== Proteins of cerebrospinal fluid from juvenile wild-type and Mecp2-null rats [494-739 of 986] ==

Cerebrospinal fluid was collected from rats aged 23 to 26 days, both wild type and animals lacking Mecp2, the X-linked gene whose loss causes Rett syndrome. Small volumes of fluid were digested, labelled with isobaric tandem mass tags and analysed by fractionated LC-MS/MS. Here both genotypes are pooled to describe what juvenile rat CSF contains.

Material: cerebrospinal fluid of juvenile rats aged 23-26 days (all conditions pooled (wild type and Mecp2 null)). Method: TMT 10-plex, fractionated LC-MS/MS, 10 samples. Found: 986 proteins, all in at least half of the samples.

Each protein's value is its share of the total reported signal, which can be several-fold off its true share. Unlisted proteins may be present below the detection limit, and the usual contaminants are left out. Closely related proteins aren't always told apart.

Myh2 (Myosin heavy chain 2): 0.021%, seen in 8 of 10; Atp6ap1 (V-type proton ATPase subunit S1): 0.021%; Cs (Citrate synthase): 0.021%; Psmc2 (26S proteasome AAA-ATPase subunit RPT1): 0.021%; Abce1 (ATP-binding cassette subfamily E member 1): 0.021%; Tpp2 (Tripeptidyl-peptidase 2): 0.021%, seen in 7 of 10; Padi2 (Protein-arginine deiminase type-2): 0.021%, seen in 8 of 10; Phpt1 (14 kDa phosphohistidine phosphatase): 0.021%; AABR07065782.1 (Ig-like domain-containing protein): 0.021%, seen in 9 of 10; Me1 (Malic enzyme): 0.021%; Man2a2 (Alpha-mannosidase): 0.02%; Cse1l (Chromosome segregation 1-like protein): 0.02%; Setd7 (Histone-lysine N-methyltransferase SETD7): 0.02%; B3gnt2 (Hexosyltransferase): 0.02%.
Apobec2 (Apolipoprotein B editing complex 2 (Predicted), isoform CRA_a): 0.02%; Glb1 (Beta-galactosidase): 0.02%; A0A0G2K0N6 (Ig-like domain-containing protein): 0.02%; Camk2b (Calcium/calmodulin-dependent protein kinase): 0.02%; Lgals3bp (Galectin-3-binding protein): 0.02%; Capn1 (Calcium-activated neutral proteinase 1): 0.02%, seen in 9 of 10; Nid2 (Nidogen-2): 0.02%; LOC682383 (Ig-like domain-containing protein): 0.02%; Aars1 (Alanine--tRNA ligase, cytoplasmic): 0.02%; Sept7 (Septin-7): 0.02%; Txnrd1 (Thioredoxin-disulfide reductase): 0.019%; Unc45b (Protein unc-45 homolog B): 0.019%; Bgn (Biglycan): 0.019%; LOC100361829 (Spondin domain-containing protein): 0.019%.
Ptprs (Protein-tyrosine-phosphatase): 0.019%; Glud1 (Glutamate dehydrogenase 1, mitochondrial): 0.019%; Psmd9 (26S proteasome non-ATPase regulatory subunit 9): 0.019%; Isyna1 (Inositol-3-phosphate synthase 1): 0.019%; Cnbp (CCHC-type zinc finger nucleic acid binding protein): 0.019%, seen in 9 of 10; Ptprf (Protein-tyrosine-phosphatase): 0.019%; Sirt2 (NAD-dependent protein deacetylase): 0.019%; Hddc2 (5'-deoxynucleotidase HDDC2): 0.019%; Acy1a (Aminoacylase-1A): 0.019%; Ampd1 (AMP deaminase 1): 0.019%; Ipo5 (Importin 5): 0.019%; Ahcy (Adenosylhomocysteinase): 0.019%; LOC100910067 (Bis(5'-nucleosyl)-tetraphosphatase [asymmetrical]): 0.019%; Npepl1 (Aminopeptidase-like 1): 0.019%.
Ubxn1 (UBX domain-containing protein 1): 0.019%; Cpn1 (Carboxypeptidase N catalytic chain): 0.019%; Metrn (Meteorin): 0.018%; Ehd3 (EH domain-containing protein 3): 0.018%; Cryab (Alpha-crystallin B chain): 0.018%, seen in 7 of 10; Tuba4a (Tubulin alpha-4A chain): 0.018%; Tcp1 (T-complex protein 1 subunit alpha): 0.018%, seen in 9 of 10; Dlst (Dihydrolipoyllysine-residue succinyltransferase component of 2-oxoglutarate dehydrogenase complex, mitochondrial): 0.018%; Hbb-b1 (Beta-glo): 0.018%; Copb2 (Coatomer subunit beta'): 0.018%; LOC100363452 (40S ribosomal protein S8): 0.018%, seen in 9 of 10; Eno2 (Gamma-enolase): 0.018%; Apoc4 (Apolipoprotein C-IV): 0.018%; Psmd1 (26S proteasome non-ATPase regulatory subunit 1): 0.018%, seen in 9 of 10.
Eef1d (Elongation factor 1-delta): 0.018%, seen in 8 of 10; Eef1g (Elongation factor 1-gamma): 0.018%, seen in 9 of 10; Hspa1a (Heat shock 70 kDa protein 1A): 0.018%; Jup (Junction plakoglobin): 0.018%; Selenom (Selenoprotein M): 0.018%; LOC287167 (Alpha globin): 0.018%, seen in 8 of 10; Hgfac (HGF activator): 0.017%; Anp32a (Acidic leucine-rich nuclear phosphoprotein 32 family member A): 0.017%; Hsph1 (Heat shock protein 105 kDa): 0.017%; Ifit1 (Glucocorticoid-attenuated response gene 16 product): 0.017%; Tubb5 (Tubulin beta-5 chain): 0.017%; Ppp3ca (Protein phosphatase 3 catalytic subunit alpha): 0.017%; Sez6 (Seizure-related 6 homolog): 0.017%; Sptan1 (Spectrin alpha chain, non-erythrocytic 1): 0.017%.
Tgm2 (Protein-glutamine gamma-glutamyltransferase 2): 0.017%; Spock2 (SPARC/osteonectin, cwcv and kazal-like domains proteoglycan 2): 0.017%; Fbln2 (Fibulin 2): 0.017%; Etfb (Electron transfer flavoprotein subunit beta): 0.017%, seen in 8 of 10; Rps3a (Small ribosomal subunit protein eS1): 0.017%; Sucla2 (Succinate-CoA ligase subunit beta): 0.017%; Rps15a-ps7 (40S ribosomal protein S15a): 0.017%, seen in 9 of 10; Eif2s3 (Eukaryotic translation initiation factor 2 subunit 3, X-linked): 0.017%, seen in 8 of 10; Serpinf2 (RCG33981, isoform CRA_a): 0.017%, seen in 9 of 10; Rps3 (Small ribosomal subunit protein uS3): 0.016%; Prmt1 (Protein arginine N-methyltransferase 1): 0.016%; Cct7 (T-complex protein 1 subunit eta): 0.016%, seen in 8 of 10; Ube2d2 (Ubiquitin-conjugating enzyme E2 D2): 0.016%; Cpox (Oxygen-dependent coproporphyrinogen-III oxidase, mitochondrial): 0.016%, seen in 9 of 10.
Nmral1 (NmrA-like family domain-containing protein 1): 0.016%; Sema4b (Sema4b protein): 0.016%; Aldh1l1 (Cytosolic 10-formyltetrahydrofolate dehydrogenase): 0.016%, seen in 8 of 10; Phospho1 (Phosphatase, orphan 1): 0.016%, seen in 8 of 10; Ola1 (Obg-like ATPase 1): 0.016%, seen in 9 of 10; Ube2d3 (Ubiquitin-conjugating enzyme E2 D3): 0.016%, seen in 8 of 10; LOC362795 (Ig gamma-2C chain C region): 0.016%; Epb42 (Erythrocyte membrane protein band 4.2): 0.015%, seen in 9 of 10; Psma6 (Proteasome subunit alpha type-6): 0.015%; Lars (Leucyl-tRNA synthetase): 0.015%; Vcan (Versican core protein): 0.015%; Prps1 (Ribose-phosphate pyrophosphokinase 1): 0.015%, seen in 9 of 10; Cap2 (Adenylyl cyclase-associated protein 2): 0.015%, seen in 8 of 10; Acadm (Medium-chain specific acyl-CoA dehydrogenase, mitochondrial): 0.015%, seen in 9 of 10.
Ccn2 (CCN family member 2): 0.015%; Rab7a (Ras-related protein Rab-7a): 0.015%; Akr7a3 (Aldo-keto reductase family 7 member A3): 0.015%, seen in 8 of 10; Nucb2 (Nucleobindin-2): 0.015%; Epb41 (Protein 4.1): 0.015%, seen in 8 of 10; Fasn (Fatty acid synthase): 0.015%; Ppa1 (Inorganic diphosphatase): 0.015%, seen in 9 of 10; Plxdc2 (Plexin domain containing 2 (Predicted)): 0.015%; Ap2a2 (AP-2 complex subunit alpha): 0.015%; Col11a1 (Collagen alpha 1 (XI)): 0.015%; Sptbn1 (Spectrin beta chain): 0.015%; Eprs (Glutamyl-tRNA synthetase): 0.015%; Ywhah (14-3-3 protein eta): 0.015%; Crp (C-reactive protein): 0.015%.
G3V9J1 (Uncharacterized protein): 0.015%, seen in 7 of 10; ENSRNOG00000066380 (Ig-like domain-containing protein): 0.014%, seen in 9 of 10; Arpc5 (Actin-related protein 2/3 complex subunit 5): 0.014%, seen in 9 of 10; Igfbp3 (Insulin-like growth factor-binding protein 3): 0.014%; Rps16 (Rps16 protein): 0.014%; Acaa2 (3-ketoacyl-CoA thiolase, mitochondrial): 0.014%; Igf1 (Insulin-like growth factor I): 0.014%, seen in 9 of 10; Actn2 (Actinin alpha 2): 0.014%, seen in 9 of 10; Pdxk (Pyridoxal kinase): 0.014%; Psmd13 (26S proteasome non-ATPase regulatory subunit 13): 0.014%; Eif2s1 (Eukaryotic translation initiation factor 2 subunit 1): 0.014%, seen in 8 of 10; Rcn3 (Reticulocalbin-3): 0.014%; Lama1 (Laminin, alpha 1): 0.014%; Fcgbp (Fc fragment of IgG-binding protein): 0.014%.
Mtap (S-methyl-5'-thioadenosine phosphorylase): 0.014%; Ctsd (Cathepsin D): 0.014%; Sars1 (Serine--tRNA ligase, cytoplasmic): 0.013%, seen in 9 of 10; Lmna (Lamin A, isoform CRA_b): 0.013%, seen in 9 of 10; Akr7a2 (Aflatoxin B1 aldehyde reductase member 2): 0.013%; Ap2b1 (AP-2 complex subunit beta): 0.013%; Rbm3 (RNA-binding protein 3): 0.013%, seen in 9 of 10; Ddt (D-dopachrome tautomerase): 0.013%; Fbp2 (Fructose-1,6-bisphosphatase isozyme 2): 0.013%; Lancl1 (Glutathione S-transferase LANCL1): 0.013%; Klkb1 (Plasma kallikrein): 0.013%, seen in 9 of 10; Pgls (6-phosphogluconolactonase): 0.013%, seen in 8 of 10; Pgm3 (Phosphoacetylglucosamine mutase): 0.013%, seen in 8 of 10; Calr (Calreticulin): 0.013%.
LOC100362298 (40S ribosomal protein S18): 0.013%; Islr (Immunoglobulin superfamily-containing leucine-rich repeat): 0.013%; Glrx3 (Glutaredoxin-3): 0.013%; Rac3 (Rac family small GTPase 3): 0.013%, seen in 8 of 10; Ahsa1 (Activator of Hsp90 ATPase activity 1): 0.013%, seen in 8 of 10; Ntng1 (Netrin G1): 0.013%; Myg1 (MYG1 exonuclease): 0.013%, seen in 9 of 10; Pdcd5 (Programmed cell death 5): 0.013%, seen in 8 of 10; Vps35 (Vps35 protein): 0.013%, seen in 9 of 10; Atp6ap2 (Renin receptor): 0.012%, seen in 9 of 10; Srm (Spermidine synthase): 0.012%; Crk (Adapter molecule crk): 0.012%; Dpysl3 (Dihydropyrimidinase-related protein 3): 0.012%; Cald1 (Non-muscle caldesmon): 0.012%.
Tpm3 (Tropomyosin alpha-3 chain): 0.012%; Npl (N-acetylneuraminate lyase): 0.012%; Cand1 (Cullin-associated NEDD8-dissociated protein 1): 0.012%; Capzb (F-actin-capping protein subunit beta): 0.012%, seen in 8 of 10; Nptx1 (Neuronal pentraxin-1): 0.012%; Csde1 (Cold shock domain-containing protein E1): 0.012%; Ankrd2 (Ankyrin repeat domain 2): 0.012%, seen in 8 of 10; Prosc (Pyridoxal phosphate homeostasis protein): 0.012%; Lgals1 (Galectin-1): 0.012%, seen in 9 of 10; Cd99 (CD99 molecule (Xg blood group)): 0.012%; Cul2 (Cullin 2): 0.012%; Tagln2 (Transgelin-2): 0.012%, seen in 7 of 10; Rpl13 (Large ribosomal subunit protein eL13): 0.011%; Anpep (Aminopeptidase N): 0.011%.
Vars1 (Valine--tRNA ligase): 0.011%, seen in 8 of 10; LOC100911551 (Glycoprotein 5, platelet): 0.011%; A0A0G2K5D2 (Ig-like domain-containing protein): 0.011%; Asna1 (Asna1 protein): 0.011%, seen in 9 of 10; Iqgap1 (Iqgap1 protein): 0.011%; Pycard (PYD and CARD domain-containing): 0.011%; Gas6 (Gas6 protein): 0.011%; Cfd (Complement factor D): 0.011%; Idh3a (Isocitrate dehydrogenase [NAD] subunit alpha, mitochondrial): 0.011%, seen in 8 of 10; LOC501681 (Hemoglobin subunit theta 1B): 0.011%, seen in 9 of 10; Clta (Clathrin light chain A): 0.011%; Dync1h1 (Cytoplasmic dynein 1 heavy chain 1): 0.011%, seen in 9 of 10; Ptprg (Protein-tyrosine-phosphatase): 0.011%; Sec31a (Protein transport protein Sec31A): 0.01%.
Oaf (Out at first protein homolog): 0.01%; Cad (Aspartate carbamoyltransferase): 0.01%, seen in 9 of 10; Ddx5 (DEAD box protein 5): 0.01%; Kif5b (Kinesin-1 heavy chain): 0.01%, seen in 9 of 10; Uba3 (NEDD8-activating enzyme E1 catalytic subunit): 0.01%, seen in 9 of 10; Xdh (Xanthine dehydrogenase): 0.01%, seen in 9 of 10; Hspb2 (Heat shock protein beta-2): 0.01%, seen in 8 of 10; Pmm2 (Phosphomannomutase): 0.01%, seen in 9 of 10; Pdia6 (Protein disulfide-isomerase A6): 0.01%, seen in 8 of 10; Sec23a (Protein transport protein SEC23): 0.01%; Plbd2 (Putative phospholipase B-like 2): 0.01%; Axl (Receptor protein-tyrosine kinase): 0.01%; Vps26b (Similar to Vacuolar protein sorting 26 homolog (VPS26 protein homolog), isoform CRA_a): 0.01%, seen in 8 of 10; Eif3b (Eukaryotic translation initiation factor 3 subunit B): 0.0099%.
Mfge8 (Lactadherin): 0.0099%; Spr (Sepiapterin reductase): 0.0099%, seen in 7 of 10; Obp3 (Obp3 protein): 0.0098%; Guk1 (Guanylate kinase): 0.0098%; Arpc5l (Actin-related protein 2/3 complex subunit 5-like protein): 0.0098%; Heg1 (Heart development protein with EGF-like domains 1): 0.0098%, seen in 9 of 10; Ephb6 (Ephrin type-B receptor 6): 0.0097%; Serpina4 (Serine (Or cysteine) proteinase inhibitor, clade A (Alpha-1 antiproteinase, antitrypsin), member 4): 0.0097%, seen in 9 of 10; RGD1309586 (RNA helicase): 0.0097%, seen in 8 of 10; Psma7 (Proteasome subunit alpha type): 0.0096%; Fmod (Fibromodulin): 0.0096%; Gnpda1 (Glucosamine-6-phosphate isomerase): 0.0096%; Nedd4 (E3 ubiquitin-protein ligase): 0.0096%, seen in 8 of 10; Chga (Chromogranin A): 0.0096%, seen in 8 of 10.
Apex1 (DNA repair nuclease/redox regulator APEX1): 0.0096%, seen in 9 of 10; Trem2 (Triggering receptor expressed on myeloid cells 2): 0.0096%, seen in 9 of 10; Psat1 (Phosphoserine aminotransferase): 0.0096%, seen in 9 of 10; Hspg2 (Heparan sulfate proteoglycan 2): 0.0095%, seen in 9 of 10; Mrc1 (Mannose receptor, C type 1): 0.0095%; Dtd1 (D-aminoacyl-tRNA deacylase): 0.0095%; Cdh6 (Cadherin-6): 0.0095%; LOC100366237 (Prefoldin subunit 4): 0.0094%; Mmrn2 (Multimerin 2): 0.0094%; Pcdh8 (Protocadherin-8): 0.0094%; Psmd12 (Proteasome (Prosome, macropain) 26S subunit, non-ATPase, 12): 0.0094%, seen in 8 of 10; Loxl1 (Lysyl oxidase homolog): 0.0093%; Olfml3 (Olfactomedin-like protein 3): 0.0093%, seen in 9 of 10; Psmb8 (Proteasome subunit beta): 0.0092%.
Lfng (Beta-1,3-N-acetylglucosaminyltransferase lunatic fringe): 0.0092%, seen in 9 of 10; M0RDF2 (Ig-like domain-containing protein): 0.0092%, seen in 9 of 10; Tie1 (Receptor protein-tyrosine kinase): 0.0092%, seen in 9 of 10; Smyd1 (RCG56113, isoform CRA_a): 0.0091%, seen in 7 of 10; LOC100360413 (Elongation factor 1-alpha): 0.0091%, seen in 9 of 10; Rad23a (UV excision repair protein RAD23): 0.0091%, seen in 8 of 10; Tsnax (Translin-associated protein X): 0.009%, seen in 9 of 10; Tars1 (Threonine--tRNA ligase 1, cytoplasmic): 0.009%; Plec (Plectin): 0.0089%; Dcc (Netrin receptor DCC): 0.0089%; Col14a1 (Collagen type XIV alpha 1 chain): 0.0088%, seen in 9 of 10; Enpep (Glutamyl aminopeptidase): 0.0087%; Dpp3 (Dipeptidyl peptidase 3): 0.0087%; Fam49b (Fam49b protein): 0.0086%, seen in 8 of 10.
Prelp (Prolargin): 0.0086%; Ddx39b (Spliceosome RNA helicase Ddx39b): 0.0086%, seen in 8 of 10; Hsp90b1 (Endoplasmin): 0.0085%; Gstm5 (Glutathione S-transferase Mu 5): 0.0085%; LOC684352 (Protein tyrosine kinase 9-like (A6-related protein) (Predicted), isoform CRA_b): 0.0084%; Gpx4 (Glutathione peroxidase): 0.0084%, seen in 9 of 10; Irgq (Immunity-related GTPase Q): 0.0084%; Erp29 (Endoplasmic reticulum resident protein 29): 0.0083%, seen in 9 of 10.